CuAOalpha2 (Amine oxidase [copper-containing] alpha 2, peroxisomal), Arabidopsis thaliana

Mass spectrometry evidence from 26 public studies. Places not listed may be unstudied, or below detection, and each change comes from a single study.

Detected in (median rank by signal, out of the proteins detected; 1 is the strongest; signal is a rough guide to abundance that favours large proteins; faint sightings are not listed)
* leaf epidermis — #230 of 3700 (1 study)
* leaf epidermis (Arabidopsis thaliana with Fusarium graminearum) — #250 of 3600 (1 study)
* leaf — #980 of 2600 (6 studies, 44 to 1700)
* whole plant — #1800 of 7300 (2 studies, 1200 to 2500)
* shoot — #1800 of 4400 (3 studies, 1800 to 3900)
* rosette — #1600 of 3100 (4 studies, 860 to 3100)
* seedling — #2800 of 4700 (3 studies, 2400 to 2800)

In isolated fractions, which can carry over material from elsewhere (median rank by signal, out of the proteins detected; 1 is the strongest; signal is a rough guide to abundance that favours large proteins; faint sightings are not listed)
* leaf, cell wall — #15 of 2300 (1 study)
* rosette, apoplast — #82 of 820 (1 study)
* leaf apoplast, apoplastic fluid — #110 of 1400 (2 studies, 47 to 180)
* leaf apoplast, apoplastic fluid (Arabidopsis thaliana with Albugo candida) — #250 of 2000 (1 study)
* leaf apoplast, apoplastic fluid (Arabidopsis thaliana with Albugo laibachii) — #300 of 2000 (1 study)
* leaf nuclei, nuclear extract — #290 of 1600 (1 study)

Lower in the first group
* leaves of mature rosette of Arabidopsis thaliana; ciaf1-1 mutant vs wild type Col-0: 1.4× (n=2)
* leaves of 28-day-old Arabidopsis thaliana plants; pNHP1 line vs wild type: 1.8× (n=3)
* leaves of 28-day-old Arabidopsis thaliana plants; pNHP2 line vs wild type: 1.6× (n=3)
* shoots of 15-day-old Arabidopsis thaliana seedlings; ctu2 mutant vs wild type: 1.5× (n=6)
* shoots of 14-day-old Arabidopsis thaliana seedlings grown on MS Gelzan plates; proUBQ10::sfGFP-MfnG (OMY-producing) vs wild type: 3.1× (n=3)

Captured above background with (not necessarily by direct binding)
* AtGRP7 RNA-bait pull-downs from nuclear protein extract of Arabidopsis thaliana seedlings vs empty-bead pull-downs from nuclear protein extract of Arabidopsis thaliana seedlings; AtGRP7 RNA bait pull-down vs empty beads: 4.2× (n=4)